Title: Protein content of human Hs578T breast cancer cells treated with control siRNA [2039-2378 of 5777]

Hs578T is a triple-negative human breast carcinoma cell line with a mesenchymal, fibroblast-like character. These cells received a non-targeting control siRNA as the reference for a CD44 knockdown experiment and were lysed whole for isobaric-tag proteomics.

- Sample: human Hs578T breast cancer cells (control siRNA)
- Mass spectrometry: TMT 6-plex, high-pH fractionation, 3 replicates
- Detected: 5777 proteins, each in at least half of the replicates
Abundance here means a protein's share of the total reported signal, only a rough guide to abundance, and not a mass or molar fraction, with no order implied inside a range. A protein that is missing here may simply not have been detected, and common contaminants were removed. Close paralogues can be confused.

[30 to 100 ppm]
AAAS (Aladin); ABCF3 (ATP-binding cassette sub-family F member 3); ACAP2 (Arf-GAP with coiled-coil, ANK repeat and PH domain-containing protein 2); ACBD5 (Acyl-CoA-binding domain-containing protein 5); ACSF3 (Malonate--CoA ligase ACSF3, mitochondrial); ADAM17 (Disintegrin and metalloproteinase domain-containing protein 17); ADGRE5 (Adhesion G protein-coupled receptor E5); ADPGK (ADP-dependent glucokinase); AFG2A (ATPase family gene 2 protein homolog A); AGFG1 (Arf-GAP domain and FG repeat-containing protein 1); AGO2 (Protein argonaute-2); AGPAT5 (1-acyl-sn-glycerol-3-phosphate acyltransferase epsilon); AGRN (Agrin); AKAP12 (A-kinase anchor protein 12); AKAP9 (A-kinase anchor protein 9); ALDH4A1 (Delta-1-pyrroline-5-carboxylate dehydrogenase, mitochondrial); ANKZF1 (tRNA endonuclease ANKZF1); ANP32E (Acidic leucine-rich nuclear phosphoprotein 32 family member E); ARF5 (ADP-ribosylation factor 5); ARFGEF1 (Brefeldin A-inhibited guanine nucleotide-exchange protein 1); ARHGEF7 (Rho guanine nucleotide exchange factor 7); ARSA (Arylsulfatase A).
ATG3 (Ubiquitin-like-conjugating enzyme ATG3); ATP6V1H (V-type proton ATPase subunit H); ATP9A (Probable phospholipid-transporting ATPase IIA); ATXN2L (Ataxin-2-like protein); B2M (Beta-2-microglobulin form pI 5.3); BAG6 (Large proline-rich protein BAG6); BAX (Apoptosis regulator BAX); BNIP3 (BCL2/adenovirus E1B 19 kDa protein-interacting protein 3); BRD2 (Bromodomain-containing protein 2); BRD4 (Bromodomain-containing protein 4); BST1 (ADP-ribosyl cyclase/cyclic ADP-ribose hydrolase 2); BUD31 (Protein BUD31 homolog); CAPZA2 (F-actin-capping protein subunit alpha-2); CAVIN2 (Caveolae-associated protein 2); CBX8 (Chromobox protein homolog 8); CCDC175 (Coiled-coil domain-containing protein 175); CCDC6 (Coiled-coil domain-containing protein 6); CCDC91 (Coiled-coil domain-containing protein 91); CCN2 (CCN family member 2); CD2AP (CD2-associated protein); CDC42BPA (Serine/threonine-protein kinase MRCK alpha); CDC73 (Parafibromin).
CHAMP1 (Chromosome alignment-maintaining phosphoprotein 1); CHERP (Calcium homeostasis endoplasmic reticulum protein); CHMP6 (Charged multivesicular body protein 6); CHPF2 (Chondroitin sulfate glucuronyltransferase); CIT (Citron Rho-interacting kinase); CLASP2 (CLIP-associating protein 2); CMPK1 (UMP-CMP kinase); CMSS1 (Protein CMSS1); CNPY2 (Protein canopy homolog 2); CNPY3 (Protein canopy homolog 3); CNPY4 (Protein canopy homolog 4); COA3 (Cytochrome c oxidase assembly factor 3 homolog, mitochondrial); COL4A2 (Collagen alpha-2(IV) chain); COPE (Coatomer subunit epsilon); COPS3 (COP9 signalosome complex subunit 3); COPS5 (COP9 signalosome complex subunit 5); COPS8 (COP9 signalosome complex subunit 8); CORO7 (Coronin-7); COX7A2L (Cytochrome c oxidase subunit 7A2-like, mitochondrial); CREB1 (Cyclic AMP-responsive element-binding protein 1); CRKL (Crk-like protein); CSTB (Cystatin-B).
CTCF (Transcriptional repressor CTCF); CTNNBL1 (Beta-catenin-like protein 1); CTR9 (RNA polymerase-associated protein CTR9 homolog); CTSZ (Cathepsin Z); CUL2 (Cullin-2); CUL5 (Cullin-5); CUTA (Protein CutA); DBT (Lipoamide acyltransferase component of branched-chain alpha-keto acid dehydrogenase complex, mitochondrial); DCAF13 (DDB1- and CUL4-associated factor 13); DCLK1 (Serine/threonine-protein kinase DCLK1); DCN (Decorin); DDR2 (Discoidin domain-containing receptor 2); DDRGK1 (DDRGK domain-containing protein 1); DDX39B (Spliceosome RNA helicase DDX39B); DDX47 (Probable ATP-dependent RNA helicase DDX47); DERL1 (Derlin-1); DIABLO (Diablo IAP-binding mitochondrial protein); DLG5 (Disks large homolog 5); DNAJC7 (DnaJ homolog subfamily C member 7); DNTTIP2 (Deoxynucleotidyltransferase terminal-interacting protein 2); DR1 (Protein Dr1); DUT (Deoxyuridine 5'-triphosphate nucleotidohydrolase, mitochondrial).
DYNLRB1 (Dynein light chain roadblock-type 1); ECSIT (Evolutionarily conserved signaling intermediate in Toll pathway, mitochondrial); EHBP1 (EH domain-binding protein 1); EIF2B5 (Translation initiation factor eIF2B subunit epsilon); EIF4E (Eukaryotic translation initiation factor 4E); ELOB (Elongin-B); EMC3 (ER membrane protein complex subunit 3); EMG1 (Ribosomal RNA small subunit methyltransferase NEP1); EML1 (Echinoderm microtubule-associated protein-like 1); ENO2 (Gamma-enolase); EPHB4 (Ephrin type-B receptor 4); EPS15 (Epidermal growth factor receptor substrate 15); ERAP1 (Endoplasmic reticulum aminopeptidase 1); ERGIC3 (Endoplasmic reticulum-Golgi intermediate compartment protein 3); ESD (S-formylglutathione hydrolase); EXD2 (Exonuclease 3'-5' domain-containing protein 2); EXOC1 (Exocyst complex component 1); EXOC2 (Exocyst complex component 2); EXOC4 (Exocyst complex component 4); EXOSC6 (Exosome complex component MTR3); EXOSC8 (Exosome complex component RRP43); FAM177A1 (Protein FAM177A1).
FAM91A1 (Protein FAM91A1); FARP1 (FERM, RhoGEF and pleckstrin domain-containing protein 1); FARS2 (Phenylalanine--tRNA ligase, mitochondrial); FMR1 (Fragile X messenger ribonucleoprotein 1); FOXRED1 (FAD-dependent oxidoreductase domain-containing protein 1); FUNDC2 (FUN14 domain-containing protein 2); GAR1 (H/ACA ribonucleoprotein complex subunit 1); GATAD2A (Transcriptional repressor p66-alpha); GCDH (Glutaryl-CoA dehydrogenase, mitochondrial); GCLM (Glutamate--cysteine ligase regulatory subunit); GGCX (Vitamin K-dependent gamma-carboxylase); GLOD4 (Glyoxalase domain-containing protein 4); GLRX3 (Glutaredoxin-3); GMPPA (Mannose-1-phosphate guanylyltransferase regulatory subunit alpha); GNL1 (Guanine nucleotide-binding protein-like 1); GOPC (Golgi-associated PDZ and coiled-coil motif-containing protein); GPAT4 (Glycerol-3-phosphate acyltransferase 4); GPATCH4 (G patch domain-containing protein 4); GRAMD1A (GRAM domain-containing protein 1A); GRB2 (Growth factor receptor-bound protein 2); GRN (Progranulin); GYS1 (Glycogen [starch] synthase, muscle).
HARS2 (Histidine--tRNA ligase, mitochondrial); HEBP1 (Heme-binding protein 1); HLA-C (HLA class I histocompatibility antigen, C alpha chain); HTATSF1 (17S U2 SnRNP complex component HTATSF1); IPO4 (Importin-4); IPO9 (Importin-9); IVD (Isovaleryl-CoA dehydrogenase, mitochondrial); IWS1 (Protein IWS1 homolog); JUNB (Transcription factor JunB); KGD4 (Alpha-ketoglutarate dehydrogenase component 4); KIF20A (Kinesin-like protein KIF20A); LAMTOR1 (Ragulator complex protein LAMTOR1); LARP4B (La-related protein 4B); LARS2 (Leucine--tRNA ligase, mitochondrial); LPP (Lipoma-preferred partner); LPXN (Leupaxin); LRRC40 (Leucine-rich repeat-containing protein 40); LRRC8C (Volume-regulated anion channel subunit LRRC8C); LSM4 (U6 snRNA-associated Sm-like protein LSm4); LTN1 (E3 ubiquitin-protein ligase listerin); LYPLA1 (Acyl-protein thioesterase 1); LZIC (Protein LZIC).
M6PR (Cation-dependent mannose-6-phosphate receptor); MAFG (Transcription factor MafG); MAK16 (Protein MAK16 homolog); MAN1A1 (Mannosyl-oligosaccharide 1,2-alpha-mannosidase IA); MAN2A1 (Alpha-mannosidase 2); MAP2K2 (Dual specificity mitogen-activated protein kinase kinase 2); MBNL1 (Muscleblind-like protein 1); MCCC1 (Methylcrotonoyl-CoA carboxylase subunit alpha, mitochondrial); MCU (Calcium uniporter protein, mitochondrial); MEAK7 (MTOR-associated protein MEAK7); METAP1 (Methionine aminopeptidase 1); METAP2 (Methionine aminopeptidase 2); MICAL1 ([F-actin]-monooxygenase MICAL1); MICAL3 ([F-actin]-monooxygenase MICAL3); MICALL1 (MICAL-like protein 1); MIPEP (Mitochondrial intermediate peptidase); MIX23 (Protein MIX23); MON2 (Protein MON2 homolog); MPST (3-mercaptopyruvate sulfurtransferase); MRE11 (Double-strand break repair protein MRE11); MRPL17 (Large ribosomal subunit protein bL17m); MRPL2 (Large ribosomal subunit protein uL2m).
MRPL22 (39S ribosomal protein L22, mitochondrial); MRPL3 (39S ribosomal protein L3, mitochondrial); MRPL41 (Large ribosomal subunit protein mL41); MRPL58 (Large ribosomal subunit protein mL62); MRPS30 (Large ribosomal subunit protein mL65); MRPS35 (Small ribosomal subunit protein mS35); MTIF2 (Translation initiation factor IF-2, mitochondrial); MYG1 (MYG1 exonuclease); MYO18A (Unconventional myosin-XVIIIa); MYO1D (Unconventional myosin-Id); NAA10 (N-alpha-acetyltransferase 10); NAT14 (Probable N-acetyltransferase 14); NAV1 (Neuron navigator 1); NCAM1 (Neural cell adhesion molecule 1); NDC1 (Nucleoporin NDC1); NDUFA2 (NADH dehydrogenase [ubiquinone] 1 alpha subcomplex subunit 2); NDUFA5 (NADH dehydrogenase [ubiquinone] 1 alpha subcomplex subunit 5); NDUFA9 (NADH dehydrogenase [ubiquinone] 1 alpha subcomplex subunit 9, mitochondrial); NDUFAB1 (Acyl carrier protein, mitochondrial); NEDD8-MDP1 (Protein NEDD8-MDP1); NFKB2 (Nuclear factor NF-kappa-B p100 subunit); NFXL1 (NF-X1-type zinc finger protein NFXL1).
NMD3 (60S ribosomal export protein NMD3); NRD1 (Nardilysin); NSA2 (Ribosome biogenesis protein NSA2 homolog); NUMBL (Numb-like protein); NUP35 (Nucleoporin NUP35); NUP62 (Nuclear pore glycoprotein p62); ORMDL3 (ORM1-like protein 3); PACSIN3 (Protein kinase C and casein kinase substrate in neurons protein 3); PBK (Lymphokine-activated killer T-cell-originated protein kinase); PCCA (Propionyl-CoA carboxylase alpha chain, mitochondrial); PCNP (PEST proteolytic signal-containing nuclear protein); PCOLCE (Procollagen C-endopeptidase enhancer 1); PDE12 (2',5'-phosphodiesterase 12); PEA15 (Astrocytic phosphoprotein PEA-15); PELO (Protein pelota homolog); PEPD (Xaa-Pro dipeptidase); PFDN6 (Prefoldin subunit 6); PHC2 (Polyhomeotic-like protein 2); PHF14 (PHD finger protein 14); PI4K2A (Phosphatidylinositol 4-kinase type 2-alpha); PIGK (GPI-anchor transamidase); PLCB3 (1-phosphatidylinositol 4,5-bisphosphate phosphodiesterase beta-3).
PLD3 (5'-3' exonuclease PLD3); PNKP (Bifunctional polynucleotide phosphatase/kinase); POGZ (Pogo transposable element with ZNF domain); POMK (Protein O-mannose kinase); PPA2 (Inorganic pyrophosphatase 2, mitochondrial); PPHLN1 (Periphilin-1); PPIC (Peptidyl-prolyl cis-trans isomerase C); PPIE (Peptidyl-prolyl cis-trans isomerase E); PPIL1 (Peptidyl-prolyl cis-trans isomerase-like 1); PPP1R7 (Protein phosphatase 1 regulatory subunit 7); PPP2R4 (Serine/threonine-protein phosphatase 2A activator); PREB (Guanine nucleotide-exchange factor SEC12); PREP (Prolyl endopeptidase); PRKACB (cAMP-dependent protein kinase catalytic subunit beta); PRKAG1 (5'-AMP-activated protein kinase subunit gamma-1); PRPF38B (Pre-mRNA-splicing factor 38B); PRPS2 (Ribose-phosphate pyrophosphokinase 2); PSD3 (PH and SEC7 domain-containing protein 3); PSMB3 (Proteasome subunit beta type-3); PSMD9 (26S proteasome non-ATPase regulatory subunit 9); PTPRF (Receptor-type tyrosine-protein phosphatase F); PTTG1IP (Pituitary tumor-transforming gene 1 protein-interacting protein).
QKI (KH domain-containing RNA-binding protein QKI); RAB11FIP5 (Rab11 family-interacting protein 5); RAB31 (Ras-related protein Rab-31); RAC2 (Ras-related C3 botulinum toxin substrate 2); RAP1GDS1 (Rap1 GTPase-GDP dissociation stimulator 1); RARS2 (Probable arginine--tRNA ligase, mitochondrial); RBBP6 (E3 ubiquitin-protein ligase RBBP6); RBM15 (RNA-binding protein 15); RBM42 (RNA-binding protein 42); RBMS3 (RNA-binding motif, single-stranded-interacting protein 3); RBPMS (HCG2043421, isoform CRA_c); REXO4 (RNA exonuclease 4); RFC1 (Replication factor C subunit 1); RFC2 (Replication factor C subunit 2); RNF20 (E3 ubiquitin-protein ligase BRE1A); RP2 (Protein XRP2); RPL38 (Large ribosomal subunit protein eL38); RRP15 (RRP15-like protein); RRP7A (Ribosomal RNA-processing protein 7 homolog A); SCAF1 (Splicing factor, arginine/serine-rich 19); SCAF11 (Protein SCAF11); SCRN1 (Secernin-1).
SDAD1 (Protein SDA1 homolog); SDCBP (Syndecan binding protein (Syntenin), isoform CRA_a); SF3A2 (Splicing factor 3A subunit 2); SIGMAR1 (Sigma non-opioid intracellular receptor 1); SIPA1L3 (Signal-induced proliferation-associated 1-like protein 3); SKIC2 (Superkiller complex protein 2); SLC12A4 (Solute carrier family 12 member 4); SLC16A3 (Monocarboxylate transporter 4); SLC25A10 (Mitochondrial dicarboxylate carrier); SLC38A1 (Sodium-coupled neutral amino acid transporter 1); SMARCA1 (SWI/SNF-related matrix-associated actin-dependent regulator of chromatin subfamily A member 1); SMIM12 (Small integral membrane protein 12); SNRPB2 (U2 small nuclear ribonucleoprotein B''); SNRPD1 (Small nuclear ribonucleoprotein Sm D1); SNRPGP15 (Putative small nuclear ribonucleoprotein G-like protein 15); SNX18 (Sorting nexin-18); SNX5 (Sorting nexin-5); SPCS3 (Signal peptidase complex subunit 3); SRPK1 (SRSF protein kinase 1); SRSF10 (Serine/arginine-rich splicing factor 10); STAM2 (Signal transducing adapter molecule 2); STBD1 (Starch-binding domain-containing protein 1).
STEAP3 (Metalloreductase STEAP3); STOM (Stomatin); STX10 (Syntaxin-10); STX4 (Syntaxin-4); SUMO3 (Small ubiquitin-related modifier 3); SYNE3 (Nesprin-3); TASOR (Protein TASOR); TCF20 (Transcription factor 20); TEAD3 (Transcriptional enhancer factor TEF-5); TENM3 (Teneurin-3); TEX2 (Testis-expressed sequence 2 protein); TFIP11 (Tuftelin-interacting protein 11); TGFB1I1 (Transforming growth factor beta-1-induced transcript 1 protein); TGOLN2 (Trans-Golgi network integral membrane protein 2); THOC5 (THO complex subunit 5); THUMPD1 (THUMP domain-containing protein 1); TIMM13 (Mitochondrial import inner membrane translocase subunit Tim13); TM9SF1 (Transmembrane 9 superfamily member 1); TMEM11 (Transmembrane protein 11, mitochondrial); TMEM165 (Putative divalent cation/proton antiporter TMEM165); TMEM237 (Transmembrane protein 237); TMEM33 (Transmembrane protein 33).
TMEM70 (Transmembrane protein 70, mitochondrial); TMEM97 (Sigma intracellular receptor 2); TMSB4X (Thymosin beta-4); TNC (Tenascin); TOMM5 (Mitochondrial import receptor subunit TOM5 homolog); TOP1MT (DNA topoisomerase I, mitochondrial); TRAM1 (Translocating chain-associated membrane protein 1); TRIM16 (Tripartite motif-containing protein 16); TRIP13 (Pachytene checkpoint protein 2 homolog); TRIP6 (Thyroid receptor-interacting protein 6); TSNAX (Translin-associated protein X); UBE3C (Ubiquitin-protein ligase E3C); UMPS (Uridine 5'-monophosphate synthase); UQCC2 (Ubiquinol-cytochrome c reductase complex assembly factor 2); UQCRH (Cytochrome b-c1 complex subunit 6, mitochondrial); USP39 (Ubiquitin carboxyl-terminal hydrolase 39); VAMP3 (Vesicle-associated membrane protein 3); VAMP7 (Vesicle-associated membrane protein 7); VBP1 (Prefoldin subunit 3); VIRMA (Protein virilizer homolog); VPS53 (Vacuolar protein sorting-associated protein 53 homolog); VRK1 (Serine/threonine-protein kinase VRK1).
VRK2 (Serine/threonine-protein kinase VRK2); WASHC5 (WASH complex subunit 5); WDR11 (WD repeat-containing protein 11); WDR75 (WD repeat-containing protein 75); XAB2 (Pre-mRNA-splicing factor SYF1); YARS2 (Tyrosine--tRNA ligase, mitochondrial); YY1 (Transcriptional repressor protein YY1); ZC3H7B (Zinc finger CCCH domain-containing protein 7B); ZNF326 (DBIRD complex subunit ZNF326); ZNF622 (Cytoplasmic 60S subunit biogenesis factor ZNF622).